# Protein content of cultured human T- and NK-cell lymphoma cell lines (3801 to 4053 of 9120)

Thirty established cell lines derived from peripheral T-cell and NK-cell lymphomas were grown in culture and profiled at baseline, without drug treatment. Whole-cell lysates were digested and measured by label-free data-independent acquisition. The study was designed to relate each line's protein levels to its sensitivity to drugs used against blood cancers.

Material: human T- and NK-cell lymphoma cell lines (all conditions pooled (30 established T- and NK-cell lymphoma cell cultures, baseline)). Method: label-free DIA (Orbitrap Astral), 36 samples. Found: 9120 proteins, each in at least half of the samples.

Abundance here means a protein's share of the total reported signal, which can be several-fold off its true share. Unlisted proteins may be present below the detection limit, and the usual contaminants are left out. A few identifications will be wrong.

| Rank | Symbol | Protein id | Protein | Share (ppm) |
| --- | --- | --- | --- | --- |
| 3801 | STT3B | Q8TCJ2 | Dolichyl-diphosphooligosaccharide--protein glycosyltransferase subunit STT3B | 27 |
| 3802 | TSEN2 | Q8NCE0 | tRNA-splicing endonuclease subunit Sen2 | 27 |
| 3803 | TTC5 | Q8N0Z6 | Tetratricopeptide repeat protein 5 | 27 |
| 3804 | VPS28 | Q9UK41 | Vacuolar protein sorting-associated protein 28 homolog | 27 |
| 3805 | ARAP1 | Q96P48 | Arf-GAP with Rho-GAP domain, ANK repeat and PH domain-containing protein 1 | 27 |
| 3806 | CLPTM1 | O96005 | Putative lipid scramblase CLPTM1 | 27 |
| 3807 | TOR1A | O14656 | Torsin-1A | 27 |
| 3808 | ASPSCR1 | Q9BZE9 | Tether containing UBX domain for GLUT4 | 27 |
| 3809 | LAMTOR3 | Q9UHA4 | Ragulator complex protein LAMTOR3 | 27 |
| 3810 | GLCCI1 | Q86VQ1 | Glucocorticoid-induced transcript 1 protein | 27 |
| 3811 | TERF2 | Q15554 | Telomeric repeat-binding factor 2 | 27 |
| 3812 | ZNF622 | Q969S3 | Cytoplasmic 60S subunit biogenesis factor ZNF622 | 27 |
| 3813 | ARID4B | Q4LE39 | AT-rich interactive domain-containing protein 4B | 27 |
| 3814 | ATPAF2 | Q8N5M1 | ATP synthase mitochondrial F1 complex assembly factor 2 | 27 |
| 3815 | TOP2A | P11388 | DNA topoisomerase 2-alpha | 27 |
| 3816 | NDUFAF4 | Q9P032 | NADH dehydrogenase [ubiquinone] 1 alpha subcomplex assembly factor 4 | 27 |
| 3817 | CUEDC2 | Q9H467 | CUE domain-containing protein 2 | 27 |
| 3818 | OCIAD1 | Q9NX40 | OCIA domain-containing protein 1 | 27 |
| 3819 | UPP1 | Q16831 | Uridine phosphorylase 1 | 27 |
| 3820 | RPRD2 | Q5VT52 | Regulation of nuclear pre-mRNA domain-containing protein 2 | 27 |
| 3821 | ARFGEF2 | Q9Y6D5 | Brefeldin A-inhibited guanine nucleotide-exchange protein 2 | 27 |
| 3822 | PALS2 | Q9NZW5 | Protein PALS2 | 27 |
| 3823 | CWC22 | Q9HCG8 | Pre-mRNA-splicing factor CWC22 homolog | 27 |
| 3824 | PYCR3 | Q53H96 | Pyrroline-5-carboxylate reductase 3 | 27 |
| 3825 | POP7 | O75817 | Ribonuclease P protein subunit p20 | 27 |
| 3826 | PAK1IP1 | Q9NWT1 | p21-activated protein kinase-interacting protein 1 | 27 |
| 3827 | RPAP2 | Q8IXW5 | Putative RNA polymerase II subunit B1 CTD phosphatase RPAP2 | 27 |
| 3828 | SMARCD3 | Q6STE5 | SWI/SNF-related matrix-associated actin-dependent regulator of chromatin subfamily D member 3 | 27 |
| 3829 | UBE2E1 | P51965 | Ubiquitin-conjugating enzyme E2 E1 | 27 |
| 3830 | MMAB | Q96EY8 | Corrinoid adenosyltransferase MMAB | 27 |
| 3831 | AP4B1 | Q9Y6B7 | AP-4 complex subunit beta-1 | 27 |
| 3832 | IKZF1 | Q13422 | DNA-binding protein Ikaros | 27 |
| 3833 | TMEM97 | Q5BJF2 | Sigma intracellular receptor 2 | 27 |
| 3834 | SPAST | Q9UBP0 | Spastin | 27 |
| 3835 | NADK2 | Q4G0N4 | NAD kinase 2, mitochondrial | 27 |
| 3836 | PTPRCAP | Q14761 | Protein tyrosine phosphatase receptor type C-associated protein | 27 |
| 3837 | GOLGA5 | Q8TBA6 | Golgin subfamily A member 5 | 27 |
| 3838 | TBPL1 | P62380 | TATA box-binding protein-like 1 | 27 |
| 3839 | MED20 | Q9H944 | Mediator of RNA polymerase II transcription subunit 20 | 27 |
| 3840 | TRAPPC6B | Q86SZ2 | Trafficking protein particle complex subunit 6B | 27 |
| 3841 | MAP4K1 | Q92918 | Mitogen-activated protein kinase kinase kinase kinase 1 | 27 |
| 3842 | MED11 | Q9P086 | Mediator of RNA polymerase II transcription subunit 11 | 27 |
| 3843 | ANKEF1 | Q9NU02 | Ankyrin repeat and EF-hand domain-containing protein 1 | 27 |
| 3844 | DDX59 | Q5T1V6 | Probable ATP-dependent RNA helicase DDX59 | 27 |
| 3845 | MTERF3 | Q96E29 | Transcription termination factor 3, mitochondrial | 27 |
| 3846 | USF2 | Q15853 | Upstream stimulatory factor 2 | 27 |
| 3847 | ACSF2 | Q96CM8 | Medium-chain acyl-CoA ligase ACSF2, mitochondrial | 27 |
| 3848 | WDR11 | Q9BZH6 | WD repeat-containing protein 11 | 27 |
| 3849 | KIF14 | Q15058 | Kinesin-like protein KIF14 | 27 |
| 3850 | UQCRC2 | P22695 | Cytochrome b-c1 complex subunit 2, mitochondrial | 27 |
| 3851 | TBC1D9B | Q66K14 | TBC1 domain family member 9B | 27 |
| 3852 | DNTTIP1 | Q9H147 | Deoxynucleotidyltransferase terminal-interacting protein 1 | 27 |
| 3853 | POLE2 | P56282 | DNA polymerase epsilon subunit 2 | 27 |
| 3854 | ORC5 | O43913 | Origin recognition complex subunit 5 | 27 |
| 3855 | KIF3A | Q9Y496 | Kinesin-like protein KIF3A | 27 |
| 3856 | PAM16 | Q9Y3D7 | Mitochondrial import inner membrane translocase subunit TIM16 | 27 |
| 3857 | FTH1 | P02794 | Ferritin heavy chain | 27 |
| 3858 | CPD | O75976 | Carboxypeptidase D | 27 |
| 3859 | BRD8 | Q9H0E9 | Bromodomain-containing protein 8 | 27 |
| 3860 | ASAP1 | Q9ULH1 | Arf-GAP with SH3 domain, ANK repeat and PH domain-containing protein 1 | 27 |
| 3861 | DTNBP1 | Q96EV8 | Dysbindin | 26 |
| 3862 | RFTN1 | Q14699 | Raftlin | 26 |
| 3863 | TRAPPC12 | Q8WVT3 | Trafficking protein particle complex subunit 12 | 26 |
| 3864 | PUS7L | Q9H0K6 | Pseudouridylate synthase PUS7L | 26 |
| 3865 | HLA-DPB1 | P04440 | HLA class II histocompatibility antigen, DP beta 1 chain | 26 |
| 3866 | ARAF | P10398 | Serine/threonine-protein kinase A-Raf | 26 |
| 3867 | POLG2 | Q9UHN1 | DNA polymerase subunit gamma-2 | 26 |
| 3868 | KYAT1 | Q16773 | Kynurenine--oxoglutarate transaminase 1 | 26 |
| 3869 | GTF2H4 | Q92759 | General transcription factor IIH subunit 4 | 26 |
| 3870 | DDX52 | Q9Y2R4 | Probable ATP-dependent RNA helicase DDX52 | 26 |
| 3871 | GALNT1 | Q10472 | Polypeptide N-acetylgalactosaminyltransferase 1 | 26 |
| 3872 | PPP3CC | P48454 | Serine/threonine-protein phosphatase 2B catalytic subunit gamma isoform | 26 |
| 3873 | TPPP | O94811 | Tubulin polymerization-promoting protein | 26 |
| 3874 | TCF25 | Q9BQ70 | Ribosome quality control complex subunit TCF25 | 26 |
| 3875 | KIAA2013 | Q8IYS2 | Uncharacterized protein KIAA2013 | 26 |
| 3876 | ORMDL1 | Q9P0S3 | ORM1-like protein 1 | 26 |
| 3877 | RBM4 | Q9BWF3 | RNA-binding protein 4 | 26 |
| 3878 | VAV2 | P52735 | Guanine nucleotide exchange factor VAV2 | 26 |
| 3879 | ANKFY1 | Q9P2R3 | Rabankyrin-5 | 26 |
| 3880 | CMC2 | Q9NRP2 | COX assembly mitochondrial protein 2 homolog | 26 |
| 3881 | FOCAD | Q5VW36 | Focadhesin | 26 |
| 3882 | CHMP1B | Q7LBR1 | Charged multivesicular body protein 1b | 26 |
| 3883 | DNTTIP2 | Q5QJE6 | Deoxynucleotidyltransferase terminal-interacting protein 2 | 26 |
| 3884 | BDH1 | Q02338 | D-beta-hydroxybutyrate dehydrogenase, mitochondrial | 26 |
| 3885 | UTP14C | Q5TAP6 | U3 small nucleolar RNA-associated protein 14 homolog C | 26 |
| 3886 | MYH14 | Q7Z406 | Myosin-14 | 26 |
| 3887 | ZNF609 | O15014 | Zinc finger protein 609 | 26 |
| 3888 | PPIL2 | Q13356 | RING-type E3 ubiquitin-protein ligase PPIL2 | 26 |
| 3889 | PRC1 | O43663 | Protein regulator of cytokinesis 1 | 26 |
| 3890 | MTMR1 | Q13613 | Phosphatidylinositol-3-phosphate phosphatase MTMR1 | 26 |
| 3891 | NCLN | Q969V3 | BOS complex subunit NCLN | 26 |
| 3892 | FIS1 | Q9Y3D6 | Mitochondrial fission 1 protein | 26 |
| 3893 | GOLIM4 | O00461 | Golgi integral membrane protein 4 | 26 |
| 3894 | PANK2 | Q9BZ23 | Pantothenate kinase 2, mitochondrial | 26 |
| 3895 | IMPA2 | O14732 | Inositol monophosphatase 2 | 26 |
| 3896 | RABAC1 | Q9UI14 | Prenylated Rab acceptor protein 1 | 26 |
| 3897 | ARIH2 | O95376 | E3 ubiquitin-protein ligase ARIH2 | 26 |
| 3898 | NMNAT1 | Q9HAN9 | Nicotinamide/nicotinic acid mononucleotide adenylyltransferase 1 | 26 |
| 3899 | DNAJC16 | Q9Y2G8 | DnaJ homolog subfamily C member 16 | 26 |
| 3900 | BCL7B | Q9BQE9 | B-cell CLL/lymphoma 7 protein family member B | 26 |
| 3901 | SSR1 | P43307 | Translocon-associated protein subunit alpha | 26 |
| 3902 | STK38L | Q9Y2H1 | Serine/threonine-protein kinase 38-like | 26 |
| 3903 | ATP5PO | P48047 | ATP synthase peripheral stalk subunit OSCP, mitochondrial | 26 |
| 3904 | PMS2 | P54278 | Mismatch repair endonuclease PMS2 | 26 |
| 3905 | CD63 | P08962 | CD63 antigen | 26 |
| 3906 | NDE1 | Q9NXR1 | Nuclear distribution protein nudE homolog 1 | 26 |
| 3907 | VPS45 | Q9NRW7 | Vacuolar protein sorting-associated protein 45 | 26 |
| 3908 | EEA1 | Q15075 | Early endosome antigen 1 | 26 |
| 3909 | SCYL3 | Q8IZE3 | Protein-associating with the carboxyl-terminal domain of ezrin | 26 |
| 3910 | TRAF3IP2 | O43734 | E3 ubiquitin ligase TRAF3IP2 | 26 |
| 3911 | RAD1 | O60671 | Cell cycle checkpoint protein RAD1 | 26 |
| 3912 | INTS6 | Q9UL03 | Integrator complex subunit 6 | 26 |
| 3913 | CCNB2 | O95067 | G2/mitotic-specific cyclin-B2 | 26 |
| 3914 | SFXN1 | Q9H9B4 | Sideroflexin-1 | 26 |
| 3915 | MCM3AP | O60318 | Germinal-center associated nuclear protein | 26 |
| 3916 | NUDT4 | Q9NZJ9 | Diphosphoinositol polyphosphate phosphohydrolase 2 | 26 |
| 3917 | PHC2 | Q8IXK0 | Polyhomeotic-like protein 2 | 26 |
| 3918 | KRBA1 | A5PL33 | Protein KRBA1 | 26 |
| 3919 | ZC2HC1A | Q96GY0 | Zinc finger C2HC domain-containing protein 1A | 26 |
| 3920 | NSRP1 | Q9H0G5 | Nuclear speckle splicing regulatory protein 1 | 25 |
| 3921 | KHDC4 | Q7Z7F0 | KH homology domain-containing protein 4 | 25 |
| 3922 | ARHGAP35 | Q9NRY4 | Rho GTPase-activating protein 35 | 25 |
| 3923 | MEX3B | Q6ZN04 | RNA-binding protein MEX3B | 25 |
| 3924 | TCAF1 | Q9Y4C2 | TRPM8 channel-associated factor 1 | 25 |
| 3925 | IL2RG | P31785 | Cytokine receptor common subunit gamma | 25 |
| 3926 | SYS1 | Q8N2H4 | Protein SYS1 homolog | 25 |
| 3927 | TM9SF1 | O15321 | Transmembrane 9 superfamily member 1 | 25 |
| 3928 | TBCK | Q8TEA7 | TBC domain-containing protein kinase-like protein | 25 |
| 3929 | EPN3 | Q9H201 | Epsin-3 | 25 |
| 3930 | ZNF770 | Q6IQ21 | Zinc finger protein 770 | 25 |
| 3931 | TOP2B | Q02880 | DNA topoisomerase 2-beta | 25 |
| 3932 | CTSK | P43235 | Cathepsin K | 25 |
| 3933 | BUB1 | O43683 | Mitotic checkpoint serine/threonine-protein kinase BUB1 | 25 |
| 3934 | STAMBPL1 | Q96FJ0 | AMSH-like protease | 25 |
| 3935 | MALSU1 | Q96EH3 | Mitochondrial assembly of ribosomal large subunit protein 1 | 25 |
| 3936 | CUTC | Q9NTM9 | Copper homeostasis protein cutC homolog | 25 |
| 3937 | SRXN1 | Q9BYN0 | Sulfiredoxin-1 | 25 |
| 3938 | MOV10 | Q9HCE1 | Helicase MOV-10 | 25 |
| 3939 | DBN1 | Q16643 | Drebrin | 25 |
| 3940 | TRIM22 | Q8IYM9 | E3 ubiquitin-protein ligase TRIM22 | 25 |
| 3941 | FTL | P02792 | Ferritin light chain | 25 |
| 3942 | SLC27A4 | Q6P1M0 | Long-chain fatty acid transport protein 4 | 25 |
| 3943 | ANAPC5 | Q9UJX4 | Anaphase-promoting complex subunit 5 | 25 |
| 3944 | TNIP1 | Q15025 | TNFAIP3-interacting protein 1 | 25 |
| 3945 | JAGN1 | Q8N5M9 | Protein jagunal homolog 1 | 25 |
| 3946 | CPT1A | P50416 | Carnitine O-palmitoyltransferase 1, liver isoform | 25 |
| 3947 | TMEM30A | Q9NV96 | Cell cycle control protein 50A | 25 |
| 3948 | PUS10 | Q3MIT2 | tRNA pseudouridine synthase Pus10 | 25 |
| 3949 | SLC30A7 | Q8NEW0 | Zinc transporter 7 | 25 |
| 3950 | UBE2H | P62256 | Ubiquitin-conjugating enzyme E2 H | 25 |
| 3951 | PCIF1 | Q9H4Z3 | mRNA (2'-O-methyladenosine-N(6)-)-methyltransferase | 25 |
| 3952 | BAG5 | Q9UL15 | BAG family molecular chaperone regulator 5 | 25 |
| 3953 | CLK3 | P49761 | Dual specificity protein kinase CLK3 | 25 |
| 3954 | SMC5 | Q8IY18 | Structural maintenance of chromosomes protein 5 | 25 |
| 3955 | SASS6 | Q6UVJ0 | Spindle assembly abnormal protein 6 homolog | 25 |
| 3956 | MKLN1 | Q9UL63 | Muskelin | 25 |
| 3957 | ANXA4 | P09525 | Annexin A4 | 25 |
| 3958 | ARID1A | O14497 | AT-rich interactive domain-containing protein 1A | 25 |
| 3959 | CDCA5 | Q96FF9 | Sororin | 25 |
| 3960 | MIER1 | Q8N108 | Mesoderm induction early response protein 1 | 25 |
| 3961 | C9orf40 | Q8IXQ3 | Uncharacterized protein C9orf40 | 25 |
| 3962 | ADGB | Q8N7X0 | Androglobin | 25 |
| 3963 | FAM133B | Q5BKY9 | Protein FAM133B | 25 |
| 3964 | KCTD10 | Q9H3F6 | BTB/POZ domain-containing adapter for CUL3-mediated RhoA degradation protein 3 | 25 |
| 3965 | GOLM2 | Q6P4E1 | Protein GOLM2 | 25 |
| 3966 | MTOR | P42345 | Serine/threonine-protein kinase mTOR | 25 |
| 3967 | YEATS4 | O95619 | YEATS domain-containing protein 4 | 25 |
| 3968 | RANBP10 | Q6VN20 | Ran-binding protein 10 | 25 |
| 3969 | MAGT1 | Q9H0U3 | Dolichyl-diphosphooligosaccharide--protein glycosyltransferase subunit MAGT1 | 25 |
| 3970 | ETS1 | P14921 | Protein C-ets-1 | 25 |
| 3971 | POP5 | Q969H6 | Ribonuclease P/MRP protein subunit POP5 | 25 |
| 3972 | DDX10 | Q13206 | Probable ATP-dependent RNA helicase DDX10 | 25 |
| 3973 | TTC19 | Q6DKK2 | Tetratricopeptide repeat protein 19, mitochondrial | 25 |
| 3974 | INPP4A | Q96PE3 | Inositol polyphosphate-4-phosphatase type I A | 25 |
| 3975 | NOL12 | Q9UGY1 | Nucleolar protein 12 | 25 |
| 3976 | BCL3 | P20749 | B-cell lymphoma 3 protein | 25 |
| 3977 | MGAT2 | Q10469 | Alpha-1,6-mannosyl-glycoprotein 2-beta-N-acetylglucosaminyltransferase | 25 |
| 3978 | THOC7 | Q6I9Y2 | THO complex subunit 7 | 25 |
| 3979 | ALG1 | Q9BT22 | Chitobiosyldiphosphodolichol beta-mannosyltransferase | 25 |
| 3980 | DLG1 | Q12959 | Disks large homolog 1 | 25 |
| 3981 | CAPG | P40121 | Macrophage-capping protein | 25 |
| 3982 | TOR3A | Q9H497 | Torsin-3A | 25 |
| 3983 | SELENOK | Q9Y6D0 | Selenoprotein K | 25 |
| 3984 | MAIP1 | Q8WWC4 | m-AAA protease-interacting protein 1, mitochondrial | 25 |
| 3985 | CASP2 | P42575 | Caspase-2 | 25 |
| 3986 | NR3C1 | P04150 | Glucocorticoid receptor | 25 |
| 3987 | ATG13 | O75143 | Autophagy-related protein 13 | 25 |
| 3988 | SMARCD1 | Q96GM5 | SWI/SNF-related matrix-associated actin-dependent regulator of chromatin subfamily D member 1 | 25 |
| 3989 | SCAMP1 | O15126 | Secretory carrier-associated membrane protein 1 | 25 |
| 3990 | DYRK1B | Q9Y463 | Dual specificity tyrosine-phosphorylation-regulated kinase 1B | 25 |
| 3991 | HELZ | P42694 | Probable helicase with zinc finger domain | 25 |
| 3992 | CDK2AP1 | O14519 | Cyclin-dependent kinase 2-associated protein 1 | 25 |
| 3993 | SSBP3 | Q9BWW4 | Single-stranded DNA-binding protein 3 | 25 |
| 3994 | TOM1 | O60784 | Target of Myb1 membrane trafficking protein | 25 |
| 3995 | HSP90AA4P | Q58FG1 | Putative heat shock protein HSP 90-alpha A4 | 25 |
| 3996 | TEX30 | Q5JUR7 | Testis-expressed protein 30 | 25 |
| 3997 | SNX15 | Q9NRS6 | Sorting nexin-15 | 24 |
| 3998 | CPOX | P36551 | Oxygen-dependent coproporphyrinogen-III oxidase, mitochondrial | 24 |
| 3999 | SLU7 | O95391 | Pre-mRNA-splicing factor SLU7 | 24 |
| 4000 | CEP85 | Q6P2H3 | Centrosomal protein of 85 kDa | 24 |
| 4001 | HAX1 | O00165 | HCLS1-associated protein X-1 | 24 |
| 4002 | WARS2 | Q9UGM6 | Tryptophan--tRNA ligase, mitochondrial | 24 |
| 4003 | ORC4 | O43929 | Origin recognition complex subunit 4 | 24 |
| 4004 | GLRX | P35754 | Glutaredoxin-1 | 24 |
| 4005 | ARMH3 | Q5T2E6 | Armadillo-like helical domain-containing protein 3 | 24 |
| 4006 | BLM | P54132 | RecQ-like DNA helicase BLM | 24 |
| 4007 | NHEJ1 | Q9H9Q4 | Non-homologous end-joining factor 1 | 24 |
| 4008 | DENND10 | Q8TCE6 | DENN domain-containing protein 10 | 24 |
| 4009 | CCL3 | P10147 | C-C motif chemokine 3 | 24 |
| 4010 | POLR2M | P0CAP2 | DNA-directed RNA polymerase II subunit GRINL1A | 24 |
| 4011 | IMP4 | Q96G21 | U3 small nucleolar ribonucleoprotein protein IMP4 | 24 |
| 4012 | UQCC1 | Q9NVA1 | Ubiquinol-cytochrome c reductase complex assembly factor 1 | 24 |
| 4013 | FIGNL1 | Q6PIW4 | Fidgetin-like protein 1 | 24 |
| 4014 | CTNNA1 | P35221 | Catenin alpha-1 | 24 |
| 4015 | MED30 | Q96HR3 | Mediator of RNA polymerase II transcription subunit 30 | 24 |
| 4016 | PRKRIP1 | Q9H875 | PRKR-interacting protein 1 | 24 |
| 4017 | DDX28 | Q9NUL7 | Probable ATP-dependent RNA helicase DDX28 | 24 |
| 4018 | TRAPPC13 | A5PLN9 | Trafficking protein particle complex subunit 13 | 24 |
| 4019 | ATAD2B | Q9ULI0 | ATPase family AAA domain-containing protein 2B | 24 |
| 4020 | TSC22D1 | Q15714 | TSC22 domain family protein 1 | 24 |
| 4021 | RABEP2 | Q9H5N1 | Rab GTPase-binding effector protein 2 | 24 |
| 4022 | ELOA | Q14241 | Elongin-A | 24 |
| 4023 | CETN3 | O15182 | Centrin-3 | 24 |
| 4024 | RAMAC | Q9BTL3 | RNA guanine-N7 methyltransferase activating subunit | 24 |
| 4025 | MIA2 | Q96PC5 | Melanoma inhibitory activity protein 2 | 24 |
| 4026 | MAPK13 | O15264 | Mitogen-activated protein kinase 13 | 24 |
| 4027 | CDC40 | O60508 | Pre-mRNA-processing factor 17 | 24 |
| 4028 | EZH1 | Q92800 | Histone-lysine N-methyltransferase EZH1 | 24 |
| 4029 | ZFPL1 | O95159 | Zinc finger protein-like 1 | 24 |
| 4030 | BOD1L1 | Q8NFC6 | Biorientation of chromosomes in cell division protein 1-like 1 | 24 |
| 4031 | TUT1 | Q9H6E5 | Speckle targeted PIP5K1A-regulated poly(A) polymerase | 24 |
| 4032 | ERLIN2 | O94905 | Erlin-2 | 24 |
| 4033 | MRPL16 | Q9NX20 | Large ribosomal subunit protein uL16m | 24 |
| 4034 | EGLN1 | Q9GZT9 | Egl nine homolog 1 | 24 |
| 4035 | RAD51 | Q06609 | DNA repair protein RAD51 homolog 1 | 24 |
| 4036 | PARG | Q86W56 | Poly(ADP-ribose) glycohydrolase | 24 |
| 4037 | ATG2B | Q96BY7 | Autophagy-related protein 2 homolog B | 24 |
| 4038 | GNPAT | O15228 | Dihydroxyacetone phosphate acyltransferase | 24 |
| 4039 | GTF2A2 | P52657 | Transcription initiation factor IIA subunit 2 | 24 |
| 4040 | PANK4 | Q9NVE7 | 4'-phosphopantetheine phosphatase | 24 |
| 4041 | ANKMY2 | Q8IV38 | Ankyrin repeat and MYND domain-containing protein 2 | 24 |
| 4042 | APTX | Q7Z2E3 | Aprataxin | 24 |
| 4043 | LAMTOR1 | Q6IAA8 | Ragulator complex protein LAMTOR1 | 24 |
| 4044 | MTIF2 | P46199 | Translation initiation factor IF-2, mitochondrial | 24 |
| 4045 | BRD7 | Q9NPI1 | Bromodomain-containing protein 7 | 24 |
| 4046 | MPG | P29372 | DNA-3-methyladenine glycosylase | 24 |
| 4047 | NUMB | P49757 | Protein numb homolog | 24 |
| 4048 | NAT1 | P18440 | Arylamine N-acetyltransferase 1 | 24 |
| 4049 | NKAP | Q8N5F7 | NF-kappa-B-activating protein | 24 |
| 4050 | PMS1 | P54277 | PMS1 protein homolog 1 | 24 |
| 4051 | OTUD4 | Q01804 | OTU domain-containing protein 4 | 24 |
| 4052 | SMG9 | Q9H0W8 | Nonsense-mediated mRNA decay factor SMG9 | 24 |
| 4053 | MRGBP | Q9NV56 | MRG/MORF4L-binding protein | 24 |